**Protein content of adult rat hippocampus (sham controls) [1-306 of 3983]**

Hippocampi were taken from adult rats that served as sham controls in a study of chronic sleep deprivation, a model used to mimic insomnia. The tissue was lysed in SDS buffer, digested with trypsin on filters and analysed by label-free mass spectrometry. The hippocampus is a forebrain region central to learning and memory, and it contains neurons, glia and myelinated fibres.

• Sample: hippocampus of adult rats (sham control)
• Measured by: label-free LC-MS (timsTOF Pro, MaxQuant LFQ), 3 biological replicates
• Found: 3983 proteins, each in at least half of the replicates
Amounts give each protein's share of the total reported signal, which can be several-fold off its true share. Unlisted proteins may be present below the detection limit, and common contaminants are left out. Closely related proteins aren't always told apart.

RCG35203 (Actg1): 29000 ppm; Tubulin alpha-1B chain (Tuba1b): 29000 ppm; Tubulin beta chain (Tubb4b): 23000 ppm; Myelin basic protein (Mbp): 15000 ppm; Dihydropyrimidinase-like 2 (Dpysl2): 15000 ppm; Glyceraldehyde-3-phosphate dehydrogenase (rCG_30049): 14000 ppm; Spectrin, alpha, non-erythrocytic 1 (Sptan1): 12000 ppm; Sodium/potassium-transporting ATPase subunit alpha (rCG_20216): 11000 ppm; RCG57965, isoform CRA_a (rCG_57965): 9800 ppm; ATP synthase subunit alpha (Atp5f1a): 8800 ppm; Fructose-bisphosphate aldolase (Aldoa): 8600 ppm; 2,3-cyclic-nucleotide 3-phosphodiesterase (Cnp): 8500 ppm; ATP synthase subunit beta (Atp5f1b): 8400 ppm; Proteolipid protein, isoform CRA_c (Plp): 8000 ppm; Sodium/potassium-transporting ATPase subunit alpha-3 (Atp1a3): 8000 ppm; Brain abundant, membrane attached signal protein 1 (Basp1): 7900 ppm; Clathrin heavy chain (Cltc): 7800 ppm; creatine kinase (Ckb): 7700 ppm.
phosphopyruvate hydratase (Eno1): 6900 ppm; Calmodulin 2, isoform CRA_a (Calm2): 6900 ppm; Tubulin beta chain (rCG_44184): 6900 ppm; Synapsin-1 (Syn1): 6800 ppm; Spectrin beta chain (Spnb2): 6600 ppm; Tyrosine 3-monooxygenase/tryptophan 5-monooxygenase activation protein, zeta polypeptide, isoform CRA_a (Ywhaz): 6500 ppm; Microtubule-associated protein (Map2): 6500 ppm; Pyruvate kinase (rCG_57843): 6500 ppm; Malate dehydrogenase (Mdh2): 5700 ppm; Dynamin-1 (Dnm1): 5700 ppm; Tyrosine 3-monooxygenase/tryptophan 5-monooxygenase activation protein, epsilon polypeptide, isoform CRA_b (Ywhae): 5500 ppm; Peptidyl-prolyl cis-trans isomerase (rCG_35781): 4900 ppm; Glial fibrillary acidic protein (Gfap): 4900 ppm; Triosephosphate isomerase (Tpi1): 4800 ppm; calcium/calmodulin-dependent protein kinase (Camk2a): 4800 ppm; Aconitate hydratase, mitochondrial (Aco2): 4600 ppm; Heat shock protein 90 alpha family class B member 1 (Hsp90ab1): 4600 ppm; calcium/calmodulin-dependent protein kinase (Camk2b): 4600 ppm.
Malate dehydrogenase (Mdh1): 4500 ppm; Vesicle-fusing ATPase (Nsf): 4500 ppm; Microtubule-associated protein 1A (Map1a): 4200 ppm; RCG48326, isoform CRA_a (rCG_48326): 4200 ppm; Guanine nucleotide binding protein, alpha o, isoform CRA_a (Gnao): 4100 ppm; Aspartate aminotransferase (rCG_39016): 3800 ppm; Guanine nucleotide binding protein, beta 1, isoform CRA_a (Gnb1): 3700 ppm; Phosphoglycerate kinase (rCG_38113): 3600 ppm; Neurofilament medium (Nefm): 3600 ppm; phosphopyruvate hydratase (Eno2): 3500 ppm; Alpha-internexin (Ina): 3500 ppm; RCG32855, isoform CRA_a (rCG_32855): 3500 ppm; Phosphatidylethanolamine binding protein 1, isoform CRA_c (Pebp1): 3500 ppm; Syntaxin binding protein 1, isoform CRA_b (Stxbp1): 3400 ppm; Excitatory amino acid transporter 2 (Slc1a2): 3400 ppm; H(+)-transporting two-sector ATPase (Atp6v1a): 3300 ppm; Microtubule-associated protein 1B (Map1b): 3300 ppm; Synapsin II (Syn2): 3300 ppm.
Aspartate aminotransferase (Got1): 3100 ppm; Sodium/potassium-transporting ATPase subunit beta (Atp1b1): 3100 ppm; Spectrin beta chain (Spnb3): 3000 ppm; Ubiquitin carboxyl-terminal hydrolase (Uchl1): 3000 ppm; Vacuolar proton pump subunit B (Atp6v1b2): 2900 ppm; Neurofilament light polypeptide (Nefl): 2900 ppm; L-lactate dehydrogenase (Ldha): 2800 ppm; Phosphoglycerate mutase (rCG_57464): 2800 ppm; L-lactate dehydrogenase B chain (Ldhb): 2700 ppm; Glutamine synthetase (rCG_45956): 2700 ppm; Glucose-6-phosphate isomerase (Gpi): 2600 ppm; Neural cell adhesion molecule 1 (Ncam1): 2600 ppm; RCG27764, isoform CRA_a (rCG_27764): 2600 ppm; Protein phosphatase 3 catalytic subunit alpha (Ppp3ca): 2500 ppm; Tubulin beta chain (rCG_51321): 2500 ppm; 60 kDa heat shock protein, mitochondrial (Hspd1): 2500 ppm; Alpha-synuclein (Snca): 2400 ppm; Thymosin beta-4 (Tmsb4x): 2400 ppm.
ADP/ATP translocase (Slc25a4): 2400 ppm; Fructose-bisphosphate aldolase (Aldoc): 2400 ppm; Ankyrin 2 (Ank2): 2400 ppm; Synaptotagmin-1 (Syt1): 2400 ppm; glutamate dehydrogenase (Glud1): 2300 ppm; hexokinase (Hk1): 2300 ppm; RCG27814, isoform CRA_b (rCG_27814): 2300 ppm; 14-3-3 protein gamma (Ywhag): 2300 ppm; Rab GDP dissociation inhibitor (Gdi1): 2200 ppm; creatine kinase (Ckmt1): 2100 ppm; Contactin-1 (Cntn1): 2100 ppm; Elongation factor 1-alpha (rCG_25445): 2000 ppm; Collapsin response mediator protein 1 (Crmp1): 2000 ppm; Vesicle-associated membrane protein 2, isoform CRA_a (Vamp2): 1900 ppm; Thymus cell antigen 1, theta, isoform CRA_a (Thy1): 1900 ppm; AP complex subunit beta (Ap2b1): 1800 ppm; Tenascin R (Tnr): 1800 ppm; Citrate synthase (rCG_42519): 1800 ppm.
Microtubule-associated protein (Mapt): 1800 ppm; Rab GDP dissociation inhibitor (Gdi2): 1800 ppm; WD repeat-containing protein 1 (Wdr1): 1700 ppm; Alpha-1,4 glucan phosphorylase (Pygb): 1700 ppm; Tyrosine 3-monooxygenase/tryptophan 5-monooxygenase activation protein, eta polypeptide, isoform CRA_b (Ywhah): 1700 ppm; Neuromodulin (Gap43): 1600 ppm; Ubiquinol cytochrome c reductase core protein 2, isoform CRA_c (Uqcrc2): 1600 ppm; Actin, aortic smooth muscle (Acta2): 1600 ppm; Protein kinase C and casein kinase substrate in neurons protein 1 (Pacsin1): 1600 ppm; Tubulin beta-5 chain (Tubb5): 1600 ppm; RCG25274, isoform CRA_a (rCG_25274): 1600 ppm; Calcium-transporting ATPase (Atp2b1): 1600 ppm; V-type proton ATPase subunit a (Atp6v0a1): 1500 ppm; Histone H2B type 1 (Q00715): 1500 ppm; Sodium/potassium-transporting ATPase subunit alpha-1 (Atp1a1): 1500 ppm; phosphoinositide 5-phosphatase (Synj1): 1500 ppm; Syntaxin 1B (Stx1b): 1400 ppm; Plectin (Plec): 1400 ppm.
Tyrosine 3-monooxygenase/tryptophan 5-monooxygenase activation protein, beta polypeptide, isoform CRA_b (Ywhab): 1400 ppm; Isocitrate dehydrogenase [NAD] subunit alpha, mitochondrial (Idh3a): 1400 ppm; Septin (Septin7): 1400 ppm; Guanine deaminase (Gda): 1400 ppm; Tubulin beta chain (rCG_45085): 1400 ppm; Tubulin alpha chain (Tuba4): 1400 ppm; ATP-dependent 6-phosphofructokinase (Pfkm): 1400 ppm; Neuron-specific calcium-binding protein hippocalcin (Hpca): 1400 ppm; Transitional endoplasmic reticulum ATPase (Vcp): 1400 ppm; SH3 domain containing GRB2 like 2, endophilin A1 (Sh3gl2): 1400 ppm; Ras-related protein Rab-3A (Rab3a): 1400 ppm; Ubiquinol-cytochrome c reductase core protein 1, isoform CRA_a (Uqcrc1): 1400 ppm; Transketolase, isoform CRA_b (Tkt): 1400 ppm; 6-phosphofructokinase (Pfkp): 1300 ppm; Multifunctional fusion protein (Snap25): 1300 ppm; Superoxide dismutase (Sod1): 1300 ppm; Brevican (Bcan): 1300 ppm; Peroxiredoxin-6 (Prdx6): 1300 ppm.
Pyruvate dehydrogenase E1 component subunit alpha (Pdha1): 1300 ppm; RCG51106, isoform CRA_d (rCG_51106): 1300 ppm; NAD-dependent protein deacetylase (Sirt2): 1300 ppm; NADH-ubiquinone oxidoreductase 75 kDa subunit, mitochondrial (Ndufs1): 1300 ppm; Dihydrolipoyl dehydrogenase (Dld): 1300 ppm; 78 kDa glucose-regulated protein (Hspa5): 1300 ppm; Amphiphysin (Amph): 1300 ppm; Heat shock 70 kDa protein 4 (Hspa4): 1300 ppm; Nucleoside diphosphate kinase (Nme1): 1200 ppm; ADP-ribosylation factor 5 (Arf5): 1200 ppm; RCG39515, isoform CRA_a (rCG_39515): 1200 ppm; Fascin (rCG_42612): 1200 ppm; NSF attachment protein beta (Napb): 1200 ppm; AP-2 complex subunit alpha (Ap2a1): 1200 ppm; Heterogeneous nuclear ribonucleoproteins A2/B1 (Hnrnpa2b1): 1200 ppm; 14-3-3 protein theta (Ywhaq): 1200 ppm; Non-selective voltage-gated ion channel VDAC2 (Vdac2): 1200 ppm; 10 kDa heat shock protein, mitochondrial (Hspe1): 1200 ppm.
Adenylyl cyclase-associated protein (Cap1): 1200 ppm; E1 ubiquitin-activating enzyme (Uba1): 1200 ppm; Carbonic anhydrase 2 (Ca2): 1200 ppm; Neurochondrin (Ncdn): 1200 ppm; Actinin, alpha 1 (Actn1): 1100 ppm; Rho GDP-dissociation inhibitor 1 (Arhgdia): 1100 ppm; ATP synthase subunit O, mitochondrial (Atp5o): 1100 ppm; Myosin heavy chain 10 (Myh10): 1100 ppm; Erythrocyte protein band 4.1-like 3, isoform CRA_e (Epb4.1l3): 1100 ppm; Protein phosphatase 3, regulatory subunit B, alpha isoform (Calcineurin B, type I), isoform CRA_b (Ppp3r1): 1100 ppm; Pyruvate dehydrogenase E1 component subunit beta, mitochondrial (Pdhb): 1100 ppm; ATP synthase subunit d, mitochondrial (rCG_33654): 1100 ppm; Protein kinase C gamma type (Prkcg): 1100 ppm; AP-2 complex subunit alpha (Ap2a2): 1100 ppm; Dihydrolipoyllysine-residue acetyltransferase component of pyruvate dehydrogenase complex, mitochondrial (Dlat): 1100 ppm; Drebrin 1, isoform CRA_a (Dbn1): 1100 ppm; Neurofilament heavy (Nefh): 1100 ppm; Protein phosphatase 2 scaffold subunit A alpha (Ppp2r1a): 1100 ppm.
Neuronal membrane glycoprotein M6-a (Gpm6a): 1100 ppm; Succinate dehydrogenase [ubiquinone] flavoprotein subunit, mitochondrial (Sdha): 1100 ppm; Calcium-transporting ATPase (Atp2a2): 1000 ppm; RCG62531, isoform CRA_e (rCG_62531): 1000 ppm; Signal recognition particle receptor subunit beta (Tf): 1000 ppm; Acyl-CoA-binding protein (Dbi): 1000 ppm; Protein disulfide-isomerase (Pdia3): 1000 ppm; Erythrocyte membrane protein band 4.1-like 2 (Epb41l2): 1000 ppm; Macrophage migration inhibitory factor (Mif): 1000 ppm; Calreticulin (Calr): 990 ppm; Cytochrome c oxidase subunit 4 (Cox4i1): 990 ppm; Beta-synuclein (Sncb): 980 ppm; Stress-70 protein, mitochondrial (Hspa9): 980 ppm; ARP3 actin-related protein 3 homolog (Yeast) (Actr3): 970 ppm; Actin-related protein 2/3 complex subunit (rCG_42735): 970 ppm; Tubulin polymerization-promoting protein (Tppp): 970 ppm; F-actin-capping protein subunit alpha (Capza2): 960 ppm; Dmx-like 2 (Dmxl2): 960 ppm.
Synaptophysin, isoform CRA_a (Syp): 950 ppm; Aminopeptidase (Npepps): 950 ppm; Neurofascin, isoform CRA_f (Nfasc): 940 ppm; Myelin-oligodendrocyte glycoprotein (Mog): 940 ppm; Visinin-like protein 1 (Vsnl1): 920 ppm; Globin a2 (Hbb-bs): 910 ppm; Glutathione S-transferase Mu 1 (Gstm1): 910 ppm; Septin (Sept5): 900 ppm; Dihydropyrimidinase-like 3, isoform CRA_b (Dpysl3): 900 ppm; Adducin 1 (Add1): 890 ppm; Calcium dependent secretion activator (Cadps): 890 ppm; Heat shock 70kDa protein 12A (Predicted), isoform CRA_a (Hspa12a_predicted): 890 ppm; Microtubule-associated protein (Map4): 890 ppm; CaM kinase-like vesicle-associated protein (Camkv): 880 ppm; Succinate-CoA ligase subunit beta (Sucla2): 870 ppm; Dihydropyrimidinase-like 5, isoform CRA_b (Dpysl5): 870 ppm; Synaptosomal-associated protein, 91kDa homolog (Mouse), isoform CRA_a (Snap91): 850 ppm; peptidylprolyl isomerase (Fkbp1a): 840 ppm.
MICOS complex subunit MIC60 (Immt): 840 ppm; Solute carrier family 25 member 12 (Slc25a12): 830 ppm; Tubulin alpha chain (Tuba1b): 830 ppm; Dihydropyrimidinase-related protein 4 (Dpysl4): 830 ppm; ATP synthase F(1) complex subunit gamma, mitochondrial (Atp5f1c): 830 ppm; Eukaryotic translation elongation factor 2 (Eef2): 820 ppm; Myc box-dependent-interacting protein 1 (Bin1): 820 ppm; Erythrocyte membrane protein band 4.1-like 1 (Epb41l1): 820 ppm; Superoxide dismutase [Mn], mitochondrial (Sod2): 820 ppm; Synaptic Ras GTPase activating protein 1 homolog (Rat), isoform CRA_a (Syngap1): 820 ppm; Cytochrome c oxidase subunit 5A, mitochondrial (Cox5a): 820 ppm; SRC kinase signaling inhibitor 1 (Srcin1): 810 ppm; RCG52666, isoform CRA_b (rCG_52666): 810 ppm; oxoglutarate dehydrogenase (succinyl-transferring) (LOC360975): 810 ppm; Reticulon (Rtn1): 810 ppm; AP-2 complex subunit mu (Ap2m1): 810 ppm; Solute carrier family 25 member 3 (Tmpo): 800 ppm; protein deglycase (rCG_30883): 800 ppm.
ATPase H+ transporting V1 subunit E1 (Atp6v1e1): 800 ppm; Reticulon-4 (Rtn4): 790 ppm; Peroxiredoxin-5 (Prdx5): 790 ppm; Acetyl-coenzyme A acetyltransferase 1, isoform CRA_b (Acat1): 790 ppm; Discs large MAGUK scaffold protein 4 (Dlg4): 790 ppm; D-dopachrome decarboxylase (Ddt): 770 ppm; Fatty acid synthase (Fasn): 760 ppm; Histone H2A (H2ax): 760 ppm; Myristoylated alanine rich protein kinase C substrate (Marcks): 750 ppm; RAP1 GTPase activating protein 2 (Rap1gap2): 750 ppm; Transgelin (Tagln3): 750 ppm; Stress-induced phosphoprotein 1, isoform CRA_a (Stip1): 750 ppm; Ketimine reductase mu-crystallin (Crym): 750 ppm; RCG21785, isoform CRA_a (rCG_21785): 750 ppm; 4-aminobutyrate aminotransferase, mitochondrial (Abat): 740 ppm; Neurocan core protein (Ncan): 740 ppm; Voltage-dependent anion channel 3 (Vdac3): 740 ppm; Heat shock protein 105 kDa (Hsph1): 730 ppm.
Protein NDRG2 (Ndrg2): 730 ppm; Piccolo (presynaptic cytomatrix protein) (Pclo): 730 ppm; Mitogen activated protein kinase kinase 1 (Map2k1): 720 ppm; Glutaminase kidney isoform, mitochondrial (Gls): 720 ppm; T-complex protein 1 subunit theta (Cct8): 720 ppm; Neuronal cell adhesion molecule long isoform Nc7 (Nrcam): 720 ppm; Profilin (Pfn1): 710 ppm; Heterogeneous nuclear ribonucleoprotein K (Hnrnpk): 710 ppm; NADH dehydrogenase [ubiquinone] flavoprotein 1, mitochondrial (Ndufv1): 710 ppm; Isocitrate dehydrogenase (Idh3b): 700 ppm; Receptor-type tyrosine-protein phosphatase zeta (Ptprz1): 700 ppm; Cytochrome c oxidase subunit (Cox6b1): 700 ppm; Dynamin-1-like protein (Dnm1l): 700 ppm; 1-phosphatidylinositol 4,5-bisphosphate phosphodiesterase beta-1 (Plcb1): 700 ppm; RCG39700, isoform CRA_b (rCG_39700): 700 ppm; Myosin VA (Myo5a): 690 ppm; Synaptic vesicle glycoprotein 2a (Sv2a): 690 ppm; Neuroplastin (Nptn): 690 ppm.
Profilin (Pfn2): 690 ppm; RCG22771, isoform CRA_b (rCG_22771): 690 ppm; Heterogeneous nuclear ribonucleoprotein A3 (Hnrnpa3): 690 ppm; RAB2A, member RAS oncogene family (Rab2a): 690 ppm; Myelin-associated glycoprotein, isoform CRA_a (Mag): 680 ppm; ATP synthase subunit b (Atp5pb): 680 ppm; V-type proton ATPase subunit (Atp6v0d1): 670 ppm; Cullin-associated NEDD8-dissociated protein 1 (Cand1): 670 ppm; Coronin (Coro1a): 670 ppm; AP2 associated kinase 1 (Aak1): 670 ppm; Arp2/3 complex 34 kDa subunit (Arpc2_predicted): 670 ppm; Mitogen-activated protein kinase (Mapk1): 670 ppm; Intercellular adhesion molecule 5 (Icam5): 670 ppm; Peroxiredoxin-1 (Prdx1): 660 ppm; RCG54086 (Slc8a2): 660 ppm; glutathione transferase (Gstm3): 650 ppm; V-type proton ATPase subunit G (Atp6v1g2): 650 ppm; ADP-ribosylation factor (Arf3): 650 ppm.
V-type proton ATPase subunit C 1 (Atp6v1c1): 650 ppm; Adenylate kinase isoenzyme 1 (Ak1): 650 ppm; RCG23547, isoform CRA_a (rCG_23547): 640 ppm; Actin related protein 2 (Actr2): 640 ppm; Succinate-semialdehyde dehydrogenase (Aldh5a1): 640 ppm; NDUFA4, mitochondrial complex associated (Ndufa4): 640 ppm; ADP/ATP translocase (rCG_53232): 640 ppm; Elongation factor Tu (Tufm_predicted): 640 ppm; F-actin-capping protein subunit beta (Capzb): 640 ppm; Endoplasmin (Hsp90b1): 630 ppm; Adenylyl cyclase-associated protein (Cap2): 630 ppm; Glutathione S-transferase (Gstp1): 630 ppm; V-type proton ATPase subunit H (Atp6v1h): 630 ppm; Adducin 2 (Add2): 630 ppm; Cytochrome b-c1 complex subunit Rieske, mitochondrial (Uqcrfs1): 630 ppm; Glutamate receptor 2 (Gria2): 620 ppm; Cytoplasmic FMR1-interacting protein (Cyfip2): 610 ppm; Septin (Septin6): 600 ppm.
Reticulon (Rtn3): 600 ppm; Neuronal growth regulator 1, isoform CRA_b (Negr1): 600 ppm; GTP-binding nuclear protein Ran (Ran): 600 ppm; T-complex protein 1 subunit gamma (Cct3): 590 ppm; Septin (Septin11): 590 ppm; Hyaluronan and proteoglycan link protein 1 (Hapln1): 590 ppm; NCK-associated protein 1, isoform CRA_b (Nckap1): 590 ppm; Ubiquitin thioesterase OTUB1 (Otub1): 580 ppm; Succinate--CoA ligase (Suclg1): 580 ppm; Dynactin subunit 1 (Dctn1): 580 ppm; Prohibitin (Phb2): 580 ppm; Apolipoprotein E, isoform CRA_c (Apoe): 580 ppm; Lactoylglutathione lyase (Glo1): 570 ppm; C38 protein (Cend1): 570 ppm; Ubiquitin carboxyl-terminal hydrolase (Usp5_predicted): 570 ppm; Oxidation resistance 1 (Oxr1): 570 ppm; Cytochrome c oxidase subunit 5B, mitochondrial (Cox5b): 570 ppm; Cell adhesion molecule 2 (Cadm2): 570 ppm.

Cytoskeletal and synaptic proteins rank high, including tubulins, actin, spectrins, Dpysl2, synapsin-1, dynamin-1 and CaMKII subunits, together with the neurofilament medium chain and alpha-internexin. Myelin proteins (Mbp, Cnp, Plp) and the astrocyte marker Gfap reflect the glial share of the tissue.